Homo sapiens CCDC8 (Coiled-coil domain-containing protein 8) [Q9H0W5]

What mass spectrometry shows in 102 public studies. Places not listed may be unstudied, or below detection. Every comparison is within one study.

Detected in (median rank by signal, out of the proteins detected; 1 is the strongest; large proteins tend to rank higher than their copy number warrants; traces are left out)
- skin tumor; #1900 of 6500 (1 study)
- T-REx-293 cells; #2500 of 8900 (1 study)
- cancer cell lines; #2700 of 7300 (1 study)
- kidney organoids; #2100 of 4200 (1 study)
- lentoid bodies; #3200 of 8700 (1 study)
- keratinocytes; #2100 of 3800 (1 study)
- mesangial cells; #3000 of 6800 (1 study)
- iPSC-derived cardioids; #2500 of 4600 (1 study)
- tumor; #3300 of 6200 (1 study)
- Ishikawa cells; #3500 of 6800 (1 study)
- 293T cells; #3700 of 7600 (1 study)
- 293T cells (Homo sapiens with Severe acute respiratory syndrome coronavirus 2); #3800 of 7600 (1 study)
- interventricular septum; #3300 of 5400 (1 study)
- right atrium; #3200 of 5200 (1 study)
- kidney; #3700 of 6400 (1 study)
- bronchial epithelial cells; #3500 of 5500 (1 study)
- Flp-In 293 cells; #4200 of 7700 (1 study)
- K562 cells; #4300 of 7700 (2 studies, 4200 to 4500)
- Huh7 cells; #4300 of 7600 (1 study)
- QBI-293 cells; #4200 of 7000 (1 study)
- Huh7 cells (Homo sapiens with Severe acute respiratory syndrome coronavirus 2); #4400 of 7600 (1 study)
- HEK293T cells; #4300 of 7000 (15 studies, middle half 3400 to 4900)
- ovarian tumor; #4400 of 7300 (1 study)
- granulosa cells; #3900 of 5700 (1 study)
- kidney cortex; #4100 of 6200 (1 study)
- KYSE-270 cells; #4800 of 8300 (1 study)
- articular chondrocytes; #4600 of 7200 (1 study)
- HEK293 cells; #4900 of 8200 (7 studies, 3400 to 6200)
- embryonic stem cells; #5100 of 9000 (3 studies, 4100 to 6100)
- proximal tubular epithelial cells; #4300 of 6400 (1 study)
- iPSC-derived astrocytes (Homo sapiens with JC polyomavirus); #4800 of 7600 (1 study)
- iPSC-derived cardiomyocytes; #5200 of 8800 (2 studies, 3900 to 6600)
- embryoid bodies; #5400 of 8900 (1 study)
- trophectoderm-like cells; #5400 of 8600 (1 study)
- HaCaT cells; #5500 of 8400 (1 study)
- HEK293 Flp-In cells; #5600 of 8400 (1 study)
- foreskin fibroblasts; #5800 of 9000 (1 study)
- kidney tubular epithelial cells; #6000 of 9200 (1 study)

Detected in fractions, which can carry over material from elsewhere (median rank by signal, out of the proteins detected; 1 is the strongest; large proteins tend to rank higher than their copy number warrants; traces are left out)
- HEK293T cells, microsomes; #1600 of 5600 (1 study)

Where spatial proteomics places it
- nucleus (UniProt gives cytoplasm and cytoskeleton); U2OS cells
- plasma membrane; HEK293 cells
- cytosol; SGBS adipocytes

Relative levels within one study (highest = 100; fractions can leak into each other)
- soft tissue cancer cell lines 100, endometrium cancer cell lines 75, bone cancer cell lines 43, ovary cancer cell lines 35, down to autonomic ganglia cancer cell lines 2
- MDA-MB-231 cells 100, HCC1937 cells 17, SUM185PE cells 16, BT-549 cells 13, down to HCC2157 cells 6
- HEK293T cells 100, U2OS cells 14, HCT116 cells 2, RPE1 cells 2
- fractions of HEK293T cells: microsomes 100, SEC61b-positive ER membrane vesicles 56, whole 45

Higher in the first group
- osteogenic induction for 14 days vs growth medium (day 0), control shRNA cells, in human ASC/TERT1 adipose-derived mesenchymal stem cells carrying a control shRNA vector: 3.6× (n=3)
- embryoid bodies vs iPSCs, in embryoid bodies differentiated from human hi12 iPSCs vs human hi12 induced pluripotent stem cells: 1.4× (n=3)
- AAV5 triple transfection (72 h) vs mock transfection, in human FreeStyle 293-F (HEK293) suspension cells: 2.6× (n=3)
- chronic heat stress 39 °C for 1 day vs 37 °C, wild type, in human HEK293T cells: 1.8× (n=3)
- chronic heat stress 39 °C for 4 days vs 37 °C, wild type, in human HEK293T cells: 1.8× (n=3)
- MG132 vs DMSO in complete medium, in human HEK293T cells: 1.5× (n=4)
- day 8 vs day 0 of neuronal differentiation, in H9 human embryonic stem cells differentiating into induced neurons by NGN2 induction: 1.3× (n=2)
- day 10 vs day 0 of neuronal differentiation, in H9 human embryonic stem cells differentiating into induced neurons by NGN2 induction: 1.3× (n=2)
- day 12 vs day 0 of neuronal differentiation, in H9 human embryonic stem cells differentiating into induced neurons by NGN2 induction: 1.3× (n=2)
- day 60 vs day 5 of maturation, wild type, in human iPSC-derived cardiomyocytes: 5.3× (n=3)
- passage 0 vs day 17 of differentiation, in human induced pluripotent stem cells differentiated into keratinocytes in culture: 1.8× (n=5)
- day 11 of differentiation vs day 0 iPSCs, in human Ff-I01 iPSCs differentiated into hepatocyte-like cells in 2D culture: 1.6× (n=3)
- day 13 of differentiation vs day 0 iPSCs, in human Ff-I01 iPSCs differentiated into hepatocyte-like cells in 2D culture: 3.9× (n=3)
- day 17 of differentiation vs day 0 iPSCs, in human Ff-I01 iPSCs differentiated into hepatocyte-like cells in 2D culture: 3.6× (n=2)
- day 21 of differentiation vs day 0 iPSCs, in human Ff-I01 iPSCs differentiated into hepatocyte-like cells in 2D culture: 2.1× (n=3)
- 8 days vs 0 min of differentiation, in human pluripotent stem cells differentiating into cerebral organoids: 1.4× (n=4)

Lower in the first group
- DZNep vs vehicle, mock-infected, in primary normal human bronchial epithelial cells (NHBE) grown in culture: 2.2× (n=6)
- SARS-CoV infection vs mock, both vehicle-treated, in primary normal human bronchial epithelial cells (NHBE) grown in culture: 1.8× (n=6)
- SARS-CoV-2 infection vs mock, both vehicle-treated, in primary normal human bronchial epithelial cells (NHBE) grown in culture: 4.1× (n=6)
- doxycycline-induced EWSR1-FLI1 knockdown vs untreated, in human CHLA-10 Ewing sarcoma cells with doxycycline-inducible EWSR1-FLI1 shRNA: 2× (n=3)
- Torin plus ATR inhibitor vs Torin alone, in cultured human cells (FamC set): 1.4× (n=4)
- Torin plus ATR inhibitor vs Torin alone, in cultured human cells (FamB set): 1.7× (n=4)
- rosiglitazone vs solvent control, in adipocytes differentiated in culture from stromal vascular fraction cells of human subcutaneous adipose tissue: 3.9× (n=7)
- embryoid body differentiation vs undifferentiated stem cells, in embryoid bodies differentiated from human HS980 embryonic stem cells vs human HS980 embryonic stem cells: 1.7× (n=3)
- STIL vs FOXJ1-negative epithelium, in laser-microdissected epithelial cells from human fallopian tube lesions and high-grade serous carcinoma: 1.5× (n=8)
- BI03058451 (1 µM, 24 h) vs DMSO, in human HEK293 cells: 1.6× (n=3)
- cycloheximide (100 µg/ml, 24 h) vs DMSO, in human HEK293 cells: 1.6× (n=3)
- CC-885 (1 µM, 24 h) vs DMSO, in human HEK293 cells: 1.5× (n=3)
- COX6B1 knockout vs wild type, in human HEK293 cells: 1.8× (n=3)
- DMAC1 knockout vs wild type, in human HEK293T cells: 1.7× (n=3)
- Torin2 (24 h) vs DMSO, in human HMC3 microglial cells: 1.8× (n=3)
- replicative senescent vs proliferative, in NP-40-insoluble fraction of human IMR90 lung fibroblasts: 1.9× (n=4)
- replicative senescent vs proliferative, both ATP-supplemented, in NP-40-insoluble fraction of human IMR90 lung fibroblasts: 2× (n=4)
- replicative senescent vs proliferative, in total lysate of human IMR90 lung fibroblasts: 2× (n=4)
- Inflachromene (5 days) vs untreated, in proliferative early-passage human IMR90 lung fibroblasts: 2.8× (n=3)
- replicative senescence vs proliferative cells, in human IMR90 lung fibroblasts: 1.8× (n=4)
- replicative senescence vs proliferative, in human IMR90 lung fibroblasts: 1.8× (n=4)
- replicative senescence vs proliferative, both treated with 8 uM Bortezomib for 4 h, in human IMR90 lung fibroblasts: 1.7× (n=4)
- induced hepatocytes vs iPSCs, both control, in induced hepatocytes differentiated from human iPSCs in culture vs human induced pluripotent stem cells: 2.6× (n=5)
- day 7 of neuronal induction vs undifferentiated iPSCs, in human iPSC-derived cells carrying doxycycline-inducible NGN2, cultured feeder-free: quantified only in iPSC (n=3)
- day 14 of neuronal induction vs undifferentiated iPSCs, in human iPSC-derived cells carrying doxycycline-inducible NGN2, cultured feeder-free: 3.4× (n=3)
- ATP6V1E1 knockdown vs non-targeting control, in lysosomes isolated by Lyso-IP from human K562 CRISPRi cells (total lysosomal extract): 2× (n=3)
- palbociclib (7 days) vs DMSO, in serum-containing medium, in human MDA-MB-231 breast cancer cells: 1.7× (n=2)
- palbociclib (7 days) vs DMSO, serum-free medium for the last 24 h, in human MDA-MB-231 breast cancer cells: 1.9× (n=3)
- WEHI-092 (6 h) vs DMSO, in human MDA-MB-231 breast cancer cells: 2.1× (n=5)
- doxycycline-induced EWSR1-FLI1 knockdown vs untreated, in human MHH-ES-1 Ewing sarcoma cells with doxycycline-inducible EWSR1-FLI1 shRNA: 3.7× (n=3)
- doxycycline-induced EWSR1-FLI1 knockdown vs untreated, in human POE Ewing sarcoma cells with doxycycline-inducible EWSR1-FLI1 shRNA: 1.9× (n=3)
- doxycycline-induced EWSR1-FLI1 knockdown vs untreated, in human SK-ES-1 Ewing sarcoma cells with doxycycline-inducible EWSR1-FLI1 shRNA: 1.7× (n=3)
- doxycycline-induced EWSR1-FLI1 knockdown vs untreated, in human TC-32 Ewing sarcoma cells with doxycycline-inducible EWSR1-FLI1 shRNA: 1.8× (n=3)
- day 60 vs day 40, in intact dorsal forebrain-enriched telencephalic organoids grown from human H9 embryonic stem cells: 1.4× (n=3)
- aging vs control, in human WI-38 fibroblast cells: 6.9×
- miR-141 overexpression vs scrambled control, in human WPMY-1 prostate stromal cells: 1.5× (n=3)

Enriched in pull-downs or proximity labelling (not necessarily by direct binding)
- wild-type KRAS PhastID pull-down vs no-bait control, in PhastID proximity-labeling streptavidin pull-downs from human A549 cells: 64× (n=3)
- KRAS G12C PhastID pull-down vs no-bait control, in PhastID proximity-labeling streptavidin pull-downs from human A549 cells: 34× (n=3)
- KRAS G12D PhastID pull-down vs no-bait control, in PhastID proximity-labeling streptavidin pull-downs from human A549 cells: 50× (n=3)
- KRAS G12V PhastID pull-down vs no-bait control, in PhastID proximity-labeling streptavidin pull-downs from human A549 cells: 19× (n=3)
- EPHB6-BirA*-FLAG pull-down vs YFP-BirA*-FLAG control, in streptavidin pull-downs from human Flp-In T-REx HEK293 cells expressing BirA* fusion proteins, treated with tetracycline and biotin: quantified only in EPHB6 bait (n=3)
- KAT6A WH1 KQ-AA mutant pull-down vs GFP alone, in anti-FLAG pull-downs from human HEK293 cells stably expressing FLAG-HA-tagged proteins: quantified only in KAT6A WH1 mutant (n=3)
- INTS13 C-terminal deletion pull-down vs GFP control, normal growth, in tandem affinity purifications from human HEK Flp-In cells: 4.2× (n=4)
- LYN-miniTurbo pull-down vs GFP-miniTurbo, both DMSO, in streptavidin pull-downs of miniTurbo proximity labelling in human Flp-In T-REx 293 cells: 7.5× (n=3)
- EGFP-MAST1 truncation mast27 pull-down vs EGFP alone, in GFP-Trap pull-downs from human HEK293 cells overexpressing EGFP-tagged constructs: 11× (n=3)
- EGFP-MAST1 truncation mast116 pull-down vs EGFP alone, in GFP-Trap pull-downs from human HEK293 cells overexpressing EGFP-tagged constructs: 17× (n=3)
- EGFP-MAST1 truncation mast168 pull-down vs EGFP alone, in GFP-Trap pull-downs from human HEK293 cells overexpressing EGFP-tagged constructs: 17× (n=3)
- GFP-TRIB3 pull-down vs GFP alone, in anti-GFP pull-downs from human HEK293T cells transiently expressing GFP-fusion proteins: quantified only in TRIB3 WT (n=3)
- GFP-TRIB3 N-terminal deletion pull-down vs GFP alone, in anti-GFP pull-downs from human HEK293T cells transiently expressing GFP-fusion proteins: quantified only in TRIB3 dN (n=3)
- GFP-TRIB3 C-terminal deletion pull-down vs GFP alone, in anti-GFP pull-downs from human HEK293T cells transiently expressing GFP-fusion proteins: quantified only in TRIB3 dC (n=3)
- miniTurbo-CSNK1G1 (30 min biotin) vs miniTurbo-V5 alone (60 min biotin), in streptavidin pull-downs from human HEK293T cells: quantified only in CK1γ1 bait (n=3)
- miniTurbo-CSNK1G3 (30 min biotin) vs miniTurbo-V5 alone (60 min biotin), in streptavidin pull-downs from human HEK293T cells: quantified only in CK1γ3 bait (n=3)
- PSMA4-BirA* pull-down vs BirA* alone, in streptavidin pull-downs from human HEK293T (Flp-In T-REx 293) cells with tetracycline-induced expression of the biotin ligase BirA*, grown with biotin: 3× (n=4)
- PSMC2-BirA* pull-down vs BirA* alone, in streptavidin pull-downs from human HEK293T (Flp-In T-REx 293) cells with tetracycline-induced expression of the biotin ligase BirA*, grown with biotin: 4.2× (n=4)
- HA-FBXO31(ΔF-box, D334N) pull-down vs no-bait control, untreated cells, in anti-HA pull-downs from FBXO31-knockout human HEK293T cells expressing HA-FBXO31(ΔF-box, D334N) vs FBXO31-knockout human HEK293T cells without HA-tagged bait, anti-HA pull-downs: 2.1× (n=3)
- VPS72 antibody IP vs GFP antibody IP, in native mononucleosome chromatin immunoprecipitates from human HEK293T cells: quantified only in VPS72 IP (n=2)
- EPHA2-BirA*-FLAG BioID vs YFP-BirA*-FLAG control, in streptavidin pull-downs from human HEK293 T-REx cells expressing BirA*-FLAG fusions, induced with tetracycline and treated with biotin: quantified only in EPHA2 BioID (n=3)
- AS25 monobody pull-down vs HA4 Y87A control monobody pull-down, in streptavidin pull-downs with biotinylated monobodies from human K562 cell lysate: 8.6× (n=3)

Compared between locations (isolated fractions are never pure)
- microsomes vs cell lysate, in human HEK293T cells expressing cleavable epitope-tagged REEP5: 1.6× higher (n=3)
- microsomes vs cell lysate, in human HEK293T cells expressing cleavable epitope-tagged SEC61b: 2× higher (n=3)
- nucleus vs whole cell input, in human neural stem cells: 1.8× lower (n=4)
- nucleus vs cytosol, in human neural stem cells: 1.8× lower (n=4)

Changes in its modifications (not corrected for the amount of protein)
- S142 and/or S146 phosphorylation (Q9H0W5): CT45 siRNA vs control siRNA, untreated, in human 59M ovarian cancer cells: 1.6× lower (n=4)
- S142 and/or S146 phosphorylation (Q9H0W5): differentiated adipocytes (solvent) vs preadipocytes, in differentiated human SGBS adipocytes at day 12 vs human SGBS preadipocytes: 5.3× higher (n=4)
- S202 phosphorylation (Q9H0W5): 10% serum (10 min) vs untreated, in human ML-1 cells: 2.6× lower (n=4)
- S261 phosphorylation (Q9H0W5): 10% serum (10 min) vs untreated, in human cardiac myocytes (HCM) in culture: 1.7× lower (n=4)
- S261 phosphorylation (Q9H0W5): 2 µM rosiglitazone vs solvent control, in differentiated human SGBS adipocytes at day 12: 2.4× lower (n=4)
- S273 phosphorylation (Q9H0W5): brigatinib (2.5 µM, 24 h) vs untreated, in human OVCAR-8 ovarian cancer cells: 1.4× higher (n=3)